Proteins co-purifying with wild-type FUS-eGFP from human iPSC-derived neurons

FUS is a nuclear RNA-binding protein whose mutations cause a familial form of amyotrophic lateral sclerosis. Neurons were differentiated from human induced pluripotent stem cells in which FUS carries a GFP tag. FUS-eGFP was pulled down with an anti-GFP nanobody resin and compared with the same pull-down from an untagged line, so enriched proteins are candidate FUS partners.

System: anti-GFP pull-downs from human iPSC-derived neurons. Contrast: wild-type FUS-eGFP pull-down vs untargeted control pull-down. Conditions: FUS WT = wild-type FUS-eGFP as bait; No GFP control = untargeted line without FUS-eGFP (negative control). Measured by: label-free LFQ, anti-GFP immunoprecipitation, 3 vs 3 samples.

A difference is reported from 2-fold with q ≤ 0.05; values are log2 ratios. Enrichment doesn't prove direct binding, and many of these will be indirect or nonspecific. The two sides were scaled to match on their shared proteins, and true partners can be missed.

Of 692 proteins compared, 198 were enriched.

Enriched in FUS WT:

| Gene | Name | Log2 ratio | Consistent replicates | q |
| --- | --- | --- | --- | --- |
| RBM14 | RNA-binding protein 14 | +8.7 | 3/3 | 2e-05 |
| HNRNPUL1 | Heterogeneous nuclear ribonucleoprotein U-like protein 1 | +8.4 | 3/3 | 2e-05 |
| HNRNPA3 | Heterogeneous nuclear ribonucleoprotein A3 | +8.1 | 3/3 | 2e-06 |
| IGF2BP2 | Insulin-like growth factor 2 mRNA-binding protein 2 | +8.0 | 3/3 | 1e-05 |
| FUS | RNA-binding protein FUS | +8.0 | 3/3 | 2e-05 |
| ELAVL3 | ELAV-like protein 3 | +7.8 | 3/3 | 3e-06 |
| MATR3 | Matrin-3 | +7.3 | 3/3 | 2e-06 |
| ELAVL1 | ELAV-like protein 1 | +7.1 | 3/3 | 7e-06 |
| LARP1 | La-related protein 1 | +6.5 | 3/3 | 2e-05 |
| IGF2BP3 | Insulin-like growth factor 2 mRNA-binding protein 3 | +6.5 | 3/3 | 7e-06 |
| RBMX | RNA-binding motif protein, X chromosome | +6.4 | 3/3 | 2e-06 |
| HNRNPDL | Heterogeneous nuclear ribonucleoprotein D-like | +6.3 | 3/3 | 2e-06 |
| AGO1 | Protein argonaute-1 | +6.3 | 3/3 | 0.0001 |
| HNRNPR | Heterogeneous nuclear ribonucleoprotein R | +6.1 | 3/3 | 2e-06 |
| HNRNPH1 | Heterogeneous nuclear ribonucleoprotein H | +6.1 | 3/3 | 0.0002 |
| SYNCRIP | Heterogeneous nuclear ribonucleoprotein Q | +6.0 | 3/3 | 1e-05 |
| PABPC4 | Polyadenylate-binding protein 4 | +5.8 | 3/3 | 2e-06 |
| ELAVL2 | ELAV-like protein 2 | +5.8 | 3/3 | 2e-06 |
| MSI1 | RNA-binding protein Musashi homolog 1 | +5.7 | 3/3 | 1e-05 |
| HNRNPL | Heterogeneous nuclear ribonucleoprotein L | +5.7 | 3/3 | 3e-05 |
| DDX5 | Probable ATP-dependent RNA helicase DDX5 | +5.6 | 3/3 | 6e-05 |
| RALY | RNA-binding protein Raly | +5.5 | 3/3 | 7e-05 |
| HNRNPA2B1 | Heterogeneous nuclear ribonucleoproteins A2/B1 | +5.5 | 3/3 | 2e-06 |
| IGF2BP1 | Insulin-like growth factor 2 mRNA-binding protein 1 | +5.4 | 3/3 | 3e-06 |
| UPF1 | Regulator of nonsense transcripts 1 | +5.3 | 3/3 | 3e-05 |
| HNRNPC | Heterogeneous nuclear ribonucleoproteins C1/C2 | +5.3 | 3/3 | 2e-06 |
| PABPC1/PABPC3 | Polyadenylate-binding protein 1 | +5.2 | 3/3 | 2e-06 |
| SFPQ | Splicing factor, proline- and glutamine-rich | +5.2 | 3/3 | 2e-05 |
| STAU2 | Double-stranded RNA-binding protein Staufen homolog 2 | +5.1 | 3/3 | 0.0004 |
| G3BP2 | Ras GTPase-activating protein-binding protein 2 | +4.8 | 3/3 | 2e-06 |
| HNRNPA0 | Heterogeneous nuclear ribonucleoprotein A0 | +4.8 | 3/3 | 8e-06 |
| KHDRBS1 | KH domain-containing, RNA-binding, signal transduction-associated protein 1 | +4.6 | 3/3 | 7e-06 |
| NONO | Non-POU domain-containing octamer-binding protein | +4.6 | 3/3 | 0.0004 |
| DHX9 | ATP-dependent RNA helicase A | +4.6 | 3/3 | 7e-06 |
| HNRNPA1/HNRNPA1L2 | Heterogeneous nuclear ribonucleoprotein A1 | +4.6 | 3/3 | 8e-06 |
| PTBP1 | Polypyrimidine tract-binding protein 1 | +4.6 | 3/3 | 7e-05 |
| YBX1 | Y-box-binding protein 1 | +4.5 | 3/3 | 2e-05 |
| SNRPB/SNRPN | Small nuclear ribonucleoprotein-associated proteins B and B' | +4.5 | 3/3 | 7e-06 |
| G3BP1 | Ras GTPase-activating protein-binding protein 1 | +4.4 | 3/3 | 3e-05 |
| CAPRIN1 | Caprin-1 | +4.3 | 3/3 | 3e-05 |
| SNRPD3 | Small nuclear ribonucleoprotein Sm D3 | +4.2 | 3/3 | 0.0001 |
| PABPN1 | Polyadenylate-binding protein 2 | +4.1 | 3/3 | 7e-05 |
| SNRPD1 | Small nuclear ribonucleoprotein Sm D1 | +4.1 | 3/3 | 7e-05 |
| LSM14A | Protein LSM14 homolog A | +4.0 | 3/3 | 0.0001 |
| CIRBP | Cold-inducible RNA-binding protein | +3.9 | 3/3 | 7e-06 |
| ZNF22 | Zinc finger protein 22 | +3.9 | 3/3 | 0.0002 |
| TARDBP | TAR DNA-binding protein 43 | +3.9 | 3/3 | 9e-05 |
| HNRNPU | Heterogeneous nuclear ribonucleoprotein U | +3.7 | 3/3 | 6e-05 |
| HNRNPAB | Heterogeneous nuclear ribonucleoprotein A/B | +3.7 | 3/3 | 0.0002 |
| HNRNPD | Heterogeneous nuclear ribonucleoprotein D0 | +3.7 | 3/3 | 5e-06 |
| ATXN2L | Ataxin-2-like protein | +3.7 | 3/3 | 0.0001 |
| SRSF1 | Serine/arginine-rich splicing factor 1 | +3.7 | 3/3 | 0.0002 |
| ILF3 | Interleukin enhancer-binding factor 3 | +3.7 | 3/3 | 7e-06 |
| DDX6 | Probable ATP-dependent RNA helicase DDX6 | +3.6 | 3/3 | 2e-05 |
| RPS3A | Small ribosomal subunit protein eS1 | +3.6 | 3/3 | 1e-05 |
| RPS10 | Small ribosomal subunit protein eS10 | +3.4 | 3/3 | 4e-05 |
| SRSF3 | Serine/arginine-rich splicing factor 3 | +3.4 | 3/3 | 6e-05 |
| PRRC2A | Protein PRRC2A | +3.4 | 3/3 | 0.0004 |
| RPS5 | Small ribosomal subunit protein uS7 | +3.4 | 3/3 | 0.0002 |
| ILF2 | Interleukin enhancer-binding factor 2 | +3.3 | 3/3 | 7e-05 |
| RPS14 | Small ribosomal subunit protein uS11 | +3.2 | 3/3 | 0.0001 |
| RPS12 | Small ribosomal subunit protein eS12 | +3.2 | 3/3 | 4e-05 |
| SNRPD2 | Small nuclear ribonucleoprotein Sm D2 | +3.2 | 3/3 | 5e-05 |
| STAU1 | Double-stranded RNA-binding protein Staufen homolog 1 | +3.2 | 3/3 | 0.0002 |
| RPS3 | Small ribosomal subunit protein uS3 | +3.2 | 3/3 | 5e-05 |
| HNRNPM | Heterogeneous nuclear ribonucleoprotein M | +3.2 | 3/3 | 3e-05 |
| RPS17 | Small ribosomal subunit protein eS17 | +3.1 | 3/3 | 2e-05 |
| RPS16 | Small ribosomal subunit protein uS9 | +3.1 | 3/3 | 5e-05 |
| RPS19 | Small ribosomal subunit protein eS19 | +3.1 | 3/3 | 0.0001 |
| RPS18 | Small ribosomal subunit protein uS13 | +3.0 | 3/3 | 0.0002 |
| ALYREF | THO complex subunit 4 | +3.0 | 3/3 | 7e-05 |
| RPS20 | Small ribosomal subunit protein uS10 | +2.9 | 3/3 | 7e-05 |
| ERH | Enhancer of rudimentary homolog | +2.9 | 3/3 | 0.0007 |
| RTCB | RNA-splicing ligase RtcB homolog | +2.8 | 3/3 | 0.0003 |
| RPS2 | Small ribosomal subunit protein uS5 | +2.8 | 3/3 | 8e-05 |
| MYEF2 | Myelin expression factor 2 | +2.8 | 3/3 | 0.002 |
| DDX1 | ATP-dependent RNA helicase DDX1 | +2.7 | 3/3 | 7e-05 |
| RPS15 | Small ribosomal subunit protein uS19 | +2.7 | 3/3 | 0.03 |
| RPS11 | Small ribosomal subunit protein uS17 | +2.7 | 3/3 | 0.0006 |
| RPS28 | Small ribosomal subunit protein eS28 | +2.7 | 3/3 | 0.0002 |
| RPS15A | Small ribosomal subunit protein uS8 | +2.7 | 3/3 | 0.0004 |
| RPS29 | Small ribosomal subunit protein uS14 | +2.6 | 3/3 | 0.0006 |
| RTRAF | RNA transcription, translation and transport factor protein | +2.5 | 3/3 | 7e-05 |
| RPS25 | Small ribosomal subunit protein eS25 | +2.5 | 3/3 | 0.0007 |
| RPS13 | Small ribosomal subunit protein uS15 | +2.5 | 3/3 | 0.0002 |
| YTHDF2 | YTH domain-containing family protein 2 | +2.5 | 3/3 | 0.0007 |
| RPS4Y1 | Small ribosomal subunit protein eS4, Y isoform 1 | +2.5 | 3/3 | 0.002 |
| HP1BP3 | Heterochromatin protein 1-binding protein 3 | +2.4 | 3/3 | 0.002 |
| PRKRA | Interferon-inducible double-stranded RNA-dependent protein kinase activator A | +2.3 | 3/3 | 0.001 |
| HNRNPK | Heterogeneous nuclear ribonucleoprotein K | +2.3 | 3/3 | 0.0001 |
| RPS4X | Small ribosomal subunit protein eS4, X isoform | +2.3 | 3/3 | 0.0003 |
| RPS9 | Small ribosomal subunit protein uS4 | +2.3 | 3/3 | 0.0005 |
| RPL31 | Large ribosomal subunit protein eL31 | +2.3 | 3/3 | 0.003 |
| RPS6 | Small ribosomal subunit protein eS6 | +2.3 | 3/3 | 0.0004 |
| RPS7 | Small ribosomal subunit protein eS7 | +2.3 | 3/3 | 0.0001 |
| H1-10 | Histone H1.10 | +2.3 | 3/3 | 0.002 |
| RPL26 | Large ribosomal subunit protein uL24 | +2.2 | 3/3 | 0.0004 |
| C11orf98 | Uncharacterized protein C11orf98 | +2.2 | 2/2 | 0.02 |
| RPS23 | Small ribosomal subunit protein uS12 | +2.2 | 3/3 | 0.002 |
| NOVA1 | RNA-binding protein Nova-1 | +2.2 | 3/3 | 0.0003 |
| RPL35 | Large ribosomal subunit protein uL29 | +2.2 | 3/3 | 0.002 |
| RPL22 | Large ribosomal subunit protein eL22 | +2.1 | 3/3 | 0.0004 |
| POLDIP3 | Polymerase delta-interacting protein 3 | +2.1 | 3/3 | 0.003 |
| PCBP2 | Poly(rC)-binding protein 2 | +2.1 | 3/3 | 0.0009 |
| RPL27A | Large ribosomal subunit protein uL15 | +2.1 | 3/3 | 0.001 |
| TFAM | Transcription factor A, mitochondrial | +2.1 | 3/3 | 0.006 |
| RPL23A | Large ribosomal subunit protein uL23 | +2.1 | 3/3 | 0.001 |
| RPL19 | Large ribosomal subunit protein eL19 | +2.0 | 3/3 | 0.002 |
| EIF4G1 | Eukaryotic translation initiation factor 4 gamma 1 | +1.9 | 3/3 | 0.006 |
| CCAR2 | Cell cycle and apoptosis regulator protein 2 | +1.9 | 3/3 | 0.0003 |
| RPL10 | Large ribosomal subunit protein uL16 | +1.8 | 3/3 | 0.005 |
| MCRIP1 | Mapk-regulated corepressor-interacting protein 1 | +1.8 | 3/3 | 0.005 |
| RPL36A | Large ribosomal subunit protein eL42 | +1.8 | 3/3 | 0.009 |
| FGFBP3 | Fibroblast growth factor-binding protein 3 | +1.7 | 3/3 | 0.008 |
| RPS8 | Small ribosomal subunit protein eS8 | +1.7 | 3/3 | 0.0007 |
| RPL17 | Large ribosomal subunit protein uL22 | +1.7 | 3/3 | 0.0006 |
| DDX39B/DDX39A | Spliceosome RNA helicase DDX39B | +1.7 | 3/3 | 0.004 |
| EWSR1 | RNA-binding protein EWS | +1.7 | 3/3 | 0.0007 |
| SSB | Lupus La protein | +1.6 | 3/3 | 0.003 |
| SRP9 | Signal recognition particle 9 kDa protein | +1.6 | 3/3 | 0.002 |
| RPL24 | Large ribosomal subunit protein eL24 | +1.6 | 3/3 | 0.002 |
| RPS26/RPS26P11 | Small ribosomal subunit protein eS26 | +1.6 | 3/3 | 0.02 |
| EFTUD2 | 116 kDa U5 small nuclear ribonucleoprotein component | +1.5 | 3/3 | 0.002 |
| H2AC6/H2AC25/H2AC4/… | Histone H2A type 1-C | +1.5 | 3/3 | 0.02 |
| RPL36AL | Ribosomal protein eL42-like | +1.4 | 3/3 | 0.008 |
| SRP14 | Signal recognition particle 14 kDa protein | +1.4 | 3/3 | 0.005 |
| SF3B2 | Splicing factor 3B subunit 2 | +1.4 | 3/3 | 0.004 |
| XRCC5 | X-ray repair cross-complementing protein 5 | +1.3 | 3/3 | 0.0009 |
| PRPF19 | Pre-mRNA-processing factor 19 | +1.3 | 3/3 | 0.01 |
| RPL34 | Large ribosomal subunit protein eL34 | +1.3 | 3/3 | 0.04 |
| SRSF2/SRSF8 | Serine/arginine-rich splicing factor 2 | +1.3 | 3/3 | 0.01 |
| RPL12 | Large ribosomal subunit protein uL11 | +1.3 | 3/3 | 0.03 |
| RPL21 | Large ribosomal subunit protein eL21 | +1.3 | 3/3 | 0.03 |
| NCL | Nucleolin | +1.2 | 3/3 | 0.01 |
| SNRPA1 | U2 small nuclear ribonucleoprotein A' | +1.2 | 3/3 | 0.004 |
| H1-2 | Histone H1.2 | +1.2 | 3/3 | 0.03 |
| RPL9 | Large ribosomal subunit protein uL6 | +1.2 | 3/3 | 0.007 |
| H2BC13/H2BC15/H2BC9/… | Histone H2B type 1-L | +1.2 | 3/3 | 0.02 |
| PHF5A | PHD finger-like domain-containing protein 5A | +1.2 | 3/3 | 0.02 |
| RPL7 | Large ribosomal subunit protein uL30 | +1.1 | 3/3 | 0.02 |
| XRCC6 | X-ray repair cross-complementing protein 6 | +1.1 | 3/3 | 0.003 |
| SRRM2 | Serine/arginine repetitive matrix protein 2 | +1.1 | 3/3 | 0.01 |
| RPL29 | Large ribosomal subunit protein eL29 | +1.1 | 3/3 | 0.03 |
| FAM98B | Protein FAM98B | +1.1 | 3/3 | 0.03 |
| SF3A1 | Splicing factor 3A subunit 1 | +1.1 | 3/3 | 0.02 |
| SF3B3 | Splicing factor 3B subunit 3 | +1.0 | 3/3 | 0.007 |
| RPL13 | Large ribosomal subunit protein eL13 | +1.0 | 3/3 | 0.03 |
| RPL32 | Large ribosomal subunit protein eL32 | +1.0 | 3/3 | 0.05 |

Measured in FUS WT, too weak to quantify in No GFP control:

| Gene | Protein name | Replicates detected |
| --- | --- | --- |
| SNRPC | U1 small nuclear ribonucleoprotein C | 3/3 |
| SNRNP70 | U1 small nuclear ribonucleoprotein 70 kDa | 3/3 |
| FUBP3 | Far upstream element-binding protein 3 | 3/3 |
| STRBP | Spermatid perinuclear RNA-binding protein | 3/3 |
| FAM120A | Constitutive coactivator of PPAR-gamma-like protein 1 | 3/3 |
| SRSF7 | Serine/arginine-rich splicing factor 7 | 3/3 |
| MEX3A | RNA-binding protein MEX3A | 3/3 |
| TNRC6C | Trinucleotide repeat-containing gene 6C protein | 3/3 |
| SUGP2 | SURP and G-patch domain-containing protein 2 | 3/3 |
| AGO2 | Protein argonaute-2 | 3/3 |
| CHTOP | Chromatin target of PRMT1 protein | 3/3 |
| SOX2 | Transcription factor SOX-2 | 3/3 |
| THRAP3 | Thyroid hormone receptor-associated protein 3 | 3/3 |
| BCLAF1 | Bcl-2-associated transcription factor 1 | 3/3 |
| NCBP1 | Nuclear cap-binding protein subunit 1 | 3/3 |
| LARP4B | La-related protein 4B | 3/3 |
| TRA2B | Transformer-2 protein homolog beta | 3/3 |
| LSM12 | Protein LSM12 | 3/3 |
| MAGOH/MAGOHB | Protein mago nashi homolog | 3/3 |
| PURB | Transcriptional regulator protein Pur-beta | 3/3 |
| SMN1 | Survival motor neuron protein | 3/3 |
| PURA | Transcriptional activator protein Pur-alpha | 3/3 |
| TDRD3 | Tudor domain-containing protein 3 | 3/3 |
| NUFIP2 | FMR1-interacting protein NUFIP2 | 3/3 |
| CELF2 | CUGBP Elav-like family member 2 | 3/3 |
| SRSF9 | Serine/arginine-rich splicing factor 9 | 3/3 |
| GAR1 | H/ACA ribonucleoprotein complex subunit 1 | 3/3 |
| AGO3 | Protein argonaute-3 | 3/3 |
| ZNF787 | Zinc finger protein 787 | 3/3 |
| S100A8 | Protein S100-A8 | 3/3 |
| SNRPB2 | U2 small nuclear ribonucleoprotein B'' | 3/3 |
| ZNF346 | Zinc finger protein 346 | 3/3 |
| FAM120C | Constitutive coactivator of PPAR-gamma-like protein 2 | 3/3 |
| LARP4 | La-related protein 4 | 3/3 |
| TNRC6B | Trinucleotide repeat-containing gene 6B protein | 3/3 |
| ADAR | Double-stranded RNA-specific adenosine deaminase | 3/3 |
| MAGED1 | Melanoma-associated antigen D1 | 3/3 |
| LIN28A | Protein lin-28 homolog A | 3/3 |
| SRSF10 | Serine/arginine-rich splicing factor 10 | 3/3 |
| AKAP8 | A-kinase anchor protein 8 | 3/3 |
| FBL | rRNA 2'-O-methyltransferase fibrillarin | 3/3 |
| SAP18 | Histone deacetylase complex subunit SAP18 | 3/3 |
| GEMIN2 | Gem-associated protein 2 | 3/3 |
| CENPV | Centromere protein V | 3/3 |
| ACIN1 | Apoptotic chromatin condensation inducer in the nucleus | 3/3 |
| EIF4ENIF1 | Eukaryotic translation initiation factor 4E transporter | 3/3 |
| DHX57 | Putative ATP-dependent RNA helicase DHX57 | 3/3 |
| CDC5L | Cell division cycle 5-like protein | 3/3 |
| FYTTD1 | UAP56-interacting factor | 3/3 |
| ZNF326 | DBIRD complex subunit ZNF326 | 3/3 |

Almost every strongly enriched protein binds RNA: hnRNPs (A2/B1, A3, C, H1, L, R, UL1), ELAV proteins ELAVL1-3, IGF2BP1-3, MATR3, the U1 snRNP components SNRNP70 and SNRPC, and microRNA silencing factors AGO1, AGO2 and TNRC6C. Many of these likely co-purify through shared RNA rather than direct contact, since no nuclease step is described. SOX2 among the enriched proteins suggests the cultures still contain neural progenitors.